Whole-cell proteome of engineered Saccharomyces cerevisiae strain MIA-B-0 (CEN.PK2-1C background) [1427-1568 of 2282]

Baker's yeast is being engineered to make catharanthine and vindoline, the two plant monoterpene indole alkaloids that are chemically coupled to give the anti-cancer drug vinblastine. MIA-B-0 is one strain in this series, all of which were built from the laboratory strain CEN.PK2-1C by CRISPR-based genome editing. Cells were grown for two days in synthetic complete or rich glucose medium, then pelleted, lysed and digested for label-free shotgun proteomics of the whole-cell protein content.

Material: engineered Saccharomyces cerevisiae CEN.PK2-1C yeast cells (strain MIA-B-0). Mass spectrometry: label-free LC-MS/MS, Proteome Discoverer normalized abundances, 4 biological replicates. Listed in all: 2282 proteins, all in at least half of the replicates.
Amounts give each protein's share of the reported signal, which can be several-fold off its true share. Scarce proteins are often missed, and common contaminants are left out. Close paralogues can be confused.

{"Rank": 1427, "Symbol": "GSP2", "Accession": "P32836", "Protein": "GTP-binding nuclear protein GSP2/CNR2", "Share (ppm)": 27}
{"Rank": 1428, "Symbol": "GON7", "Accession": "P46984", "Protein": "EKC/KEOPS complex subunit GON7", "Share (ppm)": 27}
{"Rank": 1429, "Symbol": "PSP1", "Accession": "P50896", "Protein": "Protein PSP1", "Share (ppm)": 27}
{"Rank": 1430, "Symbol": "HTL1", "Accession": "Q9URQ5", "Protein": "High temperature lethal protein 1", "Share (ppm)": 27}
{"Rank": 1431, "Symbol": "GCD7", "Accession": "P32502", "Protein": "Translation initiation factor eIF2B subunit beta", "Share (ppm)": 27}
{"Rank": 1432, "Symbol": "UTP5", "Accession": "Q04177", "Protein": "U3 small nucleolar RNA-associated protein 5", "Share (ppm)": 27}
{"Rank": 1433, "Symbol": "YIL108W", "Accession": "P40483", "Protein": "Putative zinc metalloproteinase YIL108W", "Share (ppm)": 27}
{"Rank": 1434, "Symbol": "YTA12", "Accession": "P40341", "Protein": "Mitochondrial inner membrane m-AAA protease component YTA12", "Share (ppm)": 27}
{"Rank": 1435, "Symbol": "NSG2", "Accession": "P53898", "Protein": "Protein NSG2", "Share (ppm)": 27}
{"Rank": 1436, "Symbol": "GET4", "Accession": "Q12125", "Protein": "Golgi to ER traffic protein 4", "Share (ppm)": 27}
{"Rank": 1437, "Symbol": "SCO2", "Accession": "P38072", "Protein": "Protein SCO2, mitochondrial", "Share (ppm)": 27}
{"Rank": 1438, "Symbol": "CEX1", "Accession": "Q12453", "Protein": "Cytoplasmic export protein 1", "Share (ppm)": 27}
{"Rank": 1439, "Symbol": "ERG1", "Accession": "P32476", "Protein": "Squalene epoxidase ERG1", "Share (ppm)": 27}
{"Rank": 1440, "Symbol": "MET1", "Accession": "P36150", "Protein": "Uroporphyrinogen-III C-methyltransferase", "Share (ppm)": 27}
{"Rank": 1441, "Symbol": "RRF1", "Accession": "P38771", "Protein": "Ribosome-recycling factor, mitochondrial", "Share (ppm)": 27}
{"Rank": 1442, "Symbol": "SGT1", "Accession": "Q08446", "Protein": "Protein SGT1", "Share (ppm)": 27}
{"Rank": 1443, "Symbol": "RRB1", "Accession": "Q04225", "Protein": "Ribosome assembly protein RRB1", "Share (ppm)": 26}
{"Rank": 1444, "Symbol": "SFH1", "Accession": "Q06168", "Protein": "Chromatin structure-remodeling complex subunit SFH1", "Share (ppm)": 26}
{"Rank": 1445, "Symbol": "TIM12", "Accession": "P32830", "Protein": "Mitochondrial import inner membrane translocase subunit TIM12", "Share (ppm)": 26}
{"Rank": 1446, "Symbol": "YIP4", "Accession": "P53093", "Protein": "Protein YIP4", "Share (ppm)": 26}
{"Rank": 1447, "Symbol": "IMG1", "Accession": "P25626", "Protein": "Large ribosomal subunit protein bL19m", "Share (ppm)": 26}
{"Rank": 1448, "Symbol": "PEX19", "Accession": "Q07418", "Protein": "Peroxisomal membrane protein import receptor PEX19", "Share (ppm)": 26}
{"Rank": 1449, "Symbol": "GPX2", "Accession": "P38143", "Protein": "Glutathione peroxidase-like peroxiredoxin 2", "Share (ppm)": 26}
{"Rank": 1450, "Symbol": "NYV1", "Accession": "Q12255", "Protein": "Vacuolar v-SNARE NYV1", "Share (ppm)": 26}
{"Rank": 1451, "Symbol": "NOP53", "Accession": "Q12080", "Protein": "Ribosome biogenesis protein NOP53", "Share (ppm)": 26}
{"Rank": 1452, "Symbol": "CDC53", "Accession": "Q12018", "Protein": "Cell division control protein 53", "Share (ppm)": 26}
{"Rank": 1453, "Symbol": "GIR2", "Accession": "Q03768", "Protein": "Protein GIR2", "Share (ppm)": 26}
{"Rank": 1454, "Symbol": "ERP1", "Accession": "Q05359", "Protein": "Protein ERP1", "Share (ppm)": 26}
{"Rank": 1455, "Symbol": "LDO16", "Accession": "P40219", "Protein": "Lipid droplet organization protein LDO16", "Share (ppm)": 26}
{"Rank": 1456, "Symbol": "MRPL17", "Accession": "P36528", "Protein": "Large ribosomal subunit protein mL46", "Share (ppm)": 26}
{"Rank": 1457, "Symbol": "ZRC1", "Accession": "P20107", "Protein": "Vacuolar zinc transporter ZRC1", "Share (ppm)": 26}
{"Rank": 1458, "Symbol": "ESF1", "Accession": "Q06344", "Protein": "Pre-rRNA-processing protein ESF1", "Share (ppm)": 25}
{"Rank": 1459, "Symbol": "YPD1", "Accession": "Q07688", "Protein": "Phosphorelay intermediate protein YPD1", "Share (ppm)": 25}
{"Rank": 1460, "Symbol": "DTD1", "Accession": "Q07648", "Protein": "D-aminoacyl-tRNA deacylase", "Share (ppm)": 25}
{"Rank": 1461, "Symbol": "ERV29", "Accession": "P53337", "Protein": "ER-derived vesicles protein ERV29", "Share (ppm)": 25}
{"Rank": 1462, "Symbol": "MCD4", "Accession": "P36051", "Protein": "GPI ethanolamine phosphate transferase 1", "Share (ppm)": 25}
{"Rank": 1463, "Symbol": "TAF9", "Accession": "Q05027", "Protein": "SAGA complex/transcription factor TFIID complex subunit TAF9", "Share (ppm)": 25}
{"Rank": 1464, "Symbol": "RSM24", "Accession": "Q03976", "Protein": "Small ribosomal subunit protein mS35", "Share (ppm)": 25}
{"Rank": 1465, "Symbol": "YHR127W", "Accession": "P38833", "Protein": "Uncharacterized protein YHR127W", "Share (ppm)": 25}
{"Rank": 1466, "Symbol": "ERG27", "Accession": "Q12452", "Protein": "3-keto-steroid reductase ERG27", "Share (ppm)": 25}
{"Rank": 1467, "Symbol": "MIX23", "Accession": "P38162", "Protein": "Mitochondrial intermembrane space cysteine motif-containing protein MIX23", "Share (ppm)": 25}
{"Rank": 1468, "Symbol": "DET1", "Accession": "Q99288", "Protein": "Broad-range acid phosphatase DET1", "Share (ppm)": 25}
{"Rank": 1469, "Symbol": "YAK1", "Accession": "P14680", "Protein": "Dual specificity protein kinase YAK1", "Share (ppm)": 25}
{"Rank": 1470, "Symbol": "BAR1", "Accession": "P12630", "Protein": "Barrierpepsin", "Share (ppm)": 25}
{"Rank": 1471, "Symbol": "ARL1", "Accession": "P38116", "Protein": "ADP-ribosylation factor-like protein 1", "Share (ppm)": 25}
{"Rank": 1472, "Symbol": "TAF5", "Accession": "P38129", "Protein": "SAGA complex/transcription factor TFIID complex subunit TAF5", "Share (ppm)": 25}
{"Rank": 1473, "Symbol": "RUP1", "Accession": "Q12242", "Protein": "UBA domain-containing protein RUP1", "Share (ppm)": 25}
{"Rank": 1474, "Symbol": "AIM2", "Accession": "P39721", "Protein": "Protein AIM2", "Share (ppm)": 25}
{"Rank": 1475, "Symbol": "TLG2", "Accession": "Q08144", "Protein": "t-SNARE affecting a late Golgi compartment protein 2", "Share (ppm)": 25}
{"Rank": 1476, "Symbol": "YPT6", "Accession": "Q99260", "Protein": "GTP-binding protein YPT6", "Share (ppm)": 25}
{"Rank": 1477, "Symbol": "COQ5", "Accession": "P49017", "Protein": "2-methoxy-6-polyprenyl-1,4-benzoquinol methylase, mitochondrial", "Share (ppm)": 24}
{"Rank": 1478, "Symbol": "PTK2", "Accession": "P47116", "Protein": "Serine/threonine-protein kinase PTK2/STK2", "Share (ppm)": 24}
{"Rank": 1479, "Symbol": "NRD1", "Accession": "P53617", "Protein": "Protein NRD1", "Share (ppm)": 24}
{"Rank": 1480, "Symbol": "NAS6", "Accession": "P50086", "Protein": "Probable 26S proteasome regulatory subunit p28", "Share (ppm)": 24}
{"Rank": 1481, "Symbol": "TY2B-C", "Accession": "P25384", "Protein": "Transposon Ty2-C Gag-Pol polyprotein", "Share (ppm)": 24}
{"Rank": 1482, "Symbol": "POF1", "Accession": "P25576", "Protein": "Nicotinamide mononucleotide adenylyltransferase", "Share (ppm)": 24}
{"Rank": 1483, "Symbol": "EMP24", "Accession": "P32803", "Protein": "Endosomal protein P24B", "Share (ppm)": 24}
{"Rank": 1484, "Symbol": "NPC2", "Accession": "Q12408", "Protein": "Phosphatidylglycerol/phosphatidylinositol transfer protein", "Share (ppm)": 24}
{"Rank": 1485, "Symbol": "MRPL50", "Accession": "P53724", "Protein": "Large ribosomal subunit protein bL9m", "Share (ppm)": 24}
{"Rank": 1486, "Symbol": "YKL107W", "Accession": "P34251", "Protein": "Uncharacterized oxidoreductase YKL107W", "Share (ppm)": 24}
{"Rank": 1487, "Symbol": "MRPL11", "Accession": "P36521", "Protein": "Large ribosomal subunit protein uL10m", "Share (ppm)": 24}
{"Rank": 1488, "Symbol": "POM33", "Accession": "Q12164", "Protein": "Pore membrane protein of 33 kDa", "Share (ppm)": 24}
{"Rank": 1489, "Symbol": "PSG1", "Accession": "P36081", "Protein": "PMA1 stabilization in the Golgi protein 1", "Share (ppm)": 24}
{"Rank": 1490, "Symbol": "FOL2", "Accession": "P51601", "Protein": "GTP cyclohydrolase 1", "Share (ppm)": 24}
{"Rank": 1491, "Symbol": "UBP2", "Accession": "Q01476", "Protein": "Ubiquitin carboxyl-terminal hydrolase 2", "Share (ppm)": 24}
{"Rank": 1492, "Symbol": "MRPL6", "Accession": "P32904", "Protein": "Large ribosomal subunit protein uL6m", "Share (ppm)": 24}
{"Rank": 1493, "Symbol": "RSC6", "Accession": "P25632", "Protein": "Chromatin structure-remodeling complex protein RSC6", "Share (ppm)": 24}
{"Rank": 1494, "Symbol": "VPS27", "Accession": "P40343", "Protein": "Vacuolar protein sorting-associated protein 27", "Share (ppm)": 24}
{"Rank": 1495, "Symbol": "NAB2", "Accession": "P32505", "Protein": "Nuclear polyadenylated RNA-binding protein NAB2", "Share (ppm)": 24}
{"Rank": 1496, "Symbol": "RSR1", "Accession": "P13856", "Protein": "Ras-related protein RSR1", "Share (ppm)": 24}
{"Rank": 1497, "Symbol": "UBA4", "Accession": "P38820", "Protein": "Adenylyltransferase and sulfurtransferase UBA4", "Share (ppm)": 24}
{"Rank": 1498, "Symbol": "DAP1", "Accession": "Q12091", "Protein": "Damage response protein 1", "Share (ppm)": 24}
{"Rank": 1499, "Symbol": "VPS5", "Accession": "Q92331", "Protein": "Vacuolar protein sorting-associated protein 5", "Share (ppm)": 23}
{"Rank": 1500, "Symbol": "RPB4", "Accession": "P20433", "Protein": "DNA-directed RNA polymerase II subunit RPB4", "Share (ppm)": 23}
{"Rank": 1501, "Symbol": "GSY1", "Accession": "P23337", "Protein": "Glycogen [starch] synthase isoform 1", "Share (ppm)": 23}
{"Rank": 1502, "Symbol": "SFH5", "Accession": "P47008", "Protein": "Phosphatidylinositol transfer protein SFH5", "Share (ppm)": 23}
{"Rank": 1503, "Symbol": "AOS1", "Accession": "Q06624", "Protein": "DNA damage tolerance protein RHC31", "Share (ppm)": 23}
{"Rank": 1504, "Symbol": "YLR307C-A", "Accession": "Q3E825", "Protein": "Uncharacterized protein YLR307C-A", "Share (ppm)": 23}
{"Rank": 1505, "Symbol": "HEM3", "Accession": "P28789", "Protein": "Porphobilinogen deaminase", "Share (ppm)": 23}
{"Rank": 1506, "Symbol": "SHE3", "Accession": "P38272", "Protein": "SWI5-dependent HO expression protein 3", "Share (ppm)": 23}
{"Rank": 1507, "Symbol": "CNA1", "Accession": "P23287", "Protein": "Serine/threonine-protein phosphatase 2B catalytic subunit A1", "Share (ppm)": 23}
{"Rank": 1508, "Symbol": "YNL108C", "Accession": "P53929", "Protein": "Uncharacterized protein YNL108C", "Share (ppm)": 23}
{"Rank": 1509, "Symbol": "MSC7", "Accession": "P38694", "Protein": "Putative aldehyde dehydrogenase-like protein YHR039C", "Share (ppm)": 23}
{"Rank": 1510, "Symbol": "MRP21", "Accession": "P38175", "Protein": "Small ribosomal subunit protein bS21m", "Share (ppm)": 23}
{"Rank": 1511, "Symbol": "NUP145", "Accession": "P49687", "Protein": "Nucleoporin NUP145", "Share (ppm)": 23}
{"Rank": 1512, "Symbol": "ERG3", "Accession": "P32353", "Protein": "Delta(7)-sterol 5(6)-desaturase ERG3", "Share (ppm)": 23}
{"Rank": 1513, "Symbol": "YRA2", "Accession": "P36036", "Protein": "RNA annealing protein YRA2", "Share (ppm)": 23}
{"Rank": 1514, "Symbol": "URA10", "Accession": "P30402", "Protein": "Orotate phosphoribosyltransferase 2", "Share (ppm)": 23}
{"Rank": 1515, "Symbol": "YMR295C", "Accession": "Q03559", "Protein": "Uncharacterized protein YMR295C", "Share (ppm)": 23}
{"Rank": 1516, "Symbol": "YHI9", "Accession": "P38765", "Protein": "Uncharacterized isomerase YHI9", "Share (ppm)": 23}
{"Rank": 1517, "Symbol": "MNN2", "Accession": "P38069", "Protein": "Alpha-1,2-mannosyltransferase MNN2", "Share (ppm)": 23}
{"Rank": 1518, "Symbol": "ATG44", "Accession": "Q2V2P4", "Protein": "Mitofissin", "Share (ppm)": 23}
{"Rank": 1519, "Symbol": "MRPL15", "Accession": "P36523", "Protein": "Large ribosomal subunit protein mL57", "Share (ppm)": 23}
{"Rank": 1520, "Symbol": "YDR262W", "Accession": "Q12331", "Protein": "FAS1 domain-containing protein YDR262W", "Share (ppm)": 23}
{"Rank": 1521, "Symbol": "YKL023W", "Accession": "P36103", "Protein": "Uncharacterized protein YKL023W", "Share (ppm)": 23}
{"Rank": 1522, "Symbol": "TRM1", "Accession": "P15565", "Protein": "tRNA (guanine(26)-N(2))-dimethyltransferase, mitochondrial", "Share (ppm)": 23}
{"Rank": 1523, "Symbol": "CEM1", "Accession": "P39525", "Protein": "3-oxoacyl-[acyl-carrier-protein] synthase homolog", "Share (ppm)": 22}
{"Rank": 1524, "Symbol": "CBP3", "Accession": "P21560", "Protein": "Protein CBP3, mitochondrial", "Share (ppm)": 22}
{"Rank": 1525, "Symbol": "SMB1", "Accession": "P40018", "Protein": "Small nuclear ribonucleoprotein-associated protein B", "Share (ppm)": 22}
{"Rank": 1526, "Symbol": "CPP1", "Accession": "P38216", "Protein": "Lipid-anchored plasma membrane protein CPP1", "Share (ppm)": 22}
{"Rank": 1527, "Symbol": "PDR16", "Accession": "P53860", "Protein": "Phosphatidylinositol transfer protein PDR16", "Share (ppm)": 22}
{"Rank": 1528, "Symbol": "NDE2", "Accession": "Q07500", "Protein": "External NADH-ubiquinone oxidoreductase 2, mitochondrial", "Share (ppm)": 22}
{"Rank": 1529, "Symbol": "UTR4", "Accession": "P32626", "Protein": "Enolase-phosphatase E1", "Share (ppm)": 22}
{"Rank": 1530, "Symbol": "CMS1", "Accession": "Q07897", "Protein": "Protein CMS1", "Share (ppm)": 22}
{"Rank": 1531, "Symbol": "RPL14B", "Accession": "P38754", "Protein": "Large ribosomal subunit protein eL14B", "Share (ppm)": 22}
{"Rank": 1532, "Symbol": "YRB30", "Accession": "P53107", "Protein": "Ran-specific GTPase-activating protein 30", "Share (ppm)": 22}
{"Rank": 1533, "Symbol": "GIM4", "Accession": "P40005", "Protein": "Prefoldin subunit 2", "Share (ppm)": 22}
{"Rank": 1534, "Symbol": "MAL11", "Accession": "P53048", "Protein": "General alpha-glucoside permease", "Share (ppm)": 22}
{"Rank": 1535, "Symbol": "ERG9", "Accession": "P29704", "Protein": "Squalene synthase ERG9", "Share (ppm)": 22}
{"Rank": 1536, "Symbol": "RPB3", "Accession": "P16370", "Protein": "DNA-directed RNA polymerase II subunit RPB3", "Share (ppm)": 22}
{"Rank": 1537, "Symbol": "PTM1", "Accession": "P32857", "Protein": "Membrane protein PTM1", "Share (ppm)": 22}
{"Rank": 1538, "Symbol": "SEC16", "Accession": "P48415", "Protein": "COPII coat assembly protein SEC16", "Share (ppm)": 22}
{"Rank": 1539, "Symbol": "SVL3", "Accession": "Q03088", "Protein": "Styryl dye vacuolar localization protein 3", "Share (ppm)": 21}
{"Rank": 1540, "Symbol": "GYP7", "Accession": "P48365", "Protein": "GTPase-activating protein GYP7", "Share (ppm)": 21}
{"Rank": 1541, "Symbol": "GLG1", "Accession": "P36143", "Protein": "Glycogenin-1", "Share (ppm)": 21}
{"Rank": 1542, "Symbol": "GCD2", "Accession": "P12754", "Protein": "Translation initiation factor eIF2B subunit delta", "Share (ppm)": 21}
{"Rank": 1543, "Symbol": "MRPS17", "Accession": "Q03246", "Protein": "Small ribosomal subunit protein uS17m", "Share (ppm)": 21}
{"Rank": 1544, "Symbol": "OSH3", "Accession": "P38713", "Protein": "Oxysterol-binding protein homolog 3", "Share (ppm)": 21}
{"Rank": 1545, "Symbol": "RPC37", "Accession": "P36121", "Protein": "DNA-directed RNA polymerase III subunit RPC5", "Share (ppm)": 21}
{"Rank": 1546, "Symbol": "AMD1", "Accession": "P15274", "Protein": "AMP deaminase", "Share (ppm)": 21}
{"Rank": 1547, "Symbol": "TOA2", "Accession": "P32774", "Protein": "Transcription initiation factor IIA subunit 2", "Share (ppm)": 21}
{"Rank": 1548, "Symbol": "VPS24", "Accession": "P36095", "Protein": "Vacuolar protein-sorting-associated protein 24", "Share (ppm)": 21}
{"Rank": 1549, "Symbol": "PAP1", "Accession": "P29468", "Protein": "Poly(A) polymerase", "Share (ppm)": 21}
{"Rank": 1550, "Symbol": "ISU1", "Accession": "Q03020", "Protein": "Iron sulfur cluster assembly protein 1, mitochondrial", "Share (ppm)": 21}
{"Rank": 1551, "Symbol": "INP53", "Accession": "Q12271", "Protein": "Polyphosphatidylinositol phosphatase INP53", "Share (ppm)": 21}
{"Rank": 1552, "Symbol": "PUT1", "Accession": "P09368", "Protein": "Proline dehydrogenase, mitochondrial", "Share (ppm)": 21}
{"Rank": 1553, "Symbol": "PIC2", "Accession": "P40035", "Protein": "Mitochondrial phosphate carrier protein 2", "Share (ppm)": 21}
{"Rank": 1554, "Symbol": "RSM23", "Accession": "Q01163", "Protein": "Small ribosomal subunit protein mS29", "Share (ppm)": 21}
{"Rank": 1555, "Symbol": "PRP19", "Accession": "P32523", "Protein": "Pre-mRNA-processing factor 19", "Share (ppm)": 21}
{"Rank": 1556, "Symbol": "RFC1", "Accession": "P38630", "Protein": "Replication factor C subunit 1", "Share (ppm)": 21}
{"Rank": 1557, "Symbol": "MRPL38", "Accession": "P35996", "Protein": "Large ribosomal subunit protein uL14m", "Share (ppm)": 20}
{"Rank": 1558, "Symbol": "SRX1", "Accession": "P36077", "Protein": "Sulfiredoxin", "Share (ppm)": 20}
{"Rank": 1559, "Symbol": "PGA2", "Accession": "P53903", "Protein": "Processing of GAS1 and ALP protein 2", "Share (ppm)": 20}
{"Rank": 1560, "Symbol": "NOP12", "Accession": "Q08208", "Protein": "Nucleolar protein 12", "Share (ppm)": 20}
{"Rank": 1561, "Symbol": "LSM2", "Accession": "P38203", "Protein": "LSM complex subunit LSM2", "Share (ppm)": 20}
{"Rank": 1562, "Symbol": "NOP9", "Accession": "P47077", "Protein": "Nucleolar protein 9", "Share (ppm)": 20}
{"Rank": 1563, "Symbol": "GLO1", "Accession": "P50107", "Protein": "Glyoxalase I", "Share (ppm)": 20}
{"Rank": 1564, "Symbol": "SPA2", "Accession": "P23201", "Protein": "Protein SPA2", "Share (ppm)": 20}
{"Rank": 1565, "Symbol": "HEM13", "Accession": "P11353", "Protein": "Oxygen-dependent coproporphyrinogen-III oxidase", "Share (ppm)": 20}
{"Rank": 1566, "Symbol": "GAS3", "Accession": "Q03655", "Protein": "Probable 1,3-beta-glucanosyltransferase GAS3", "Share (ppm)": 20}
{"Rank": 1567, "Symbol": "RET3", "Accession": "P53600", "Protein": "Coatomer subunit zeta", "Share (ppm)": 20}
{"Rank": 1568, "Symbol": "SDO1", "Accession": "Q07953", "Protein": "Ribosome maturation protein SDO1", "Share (ppm)": 20}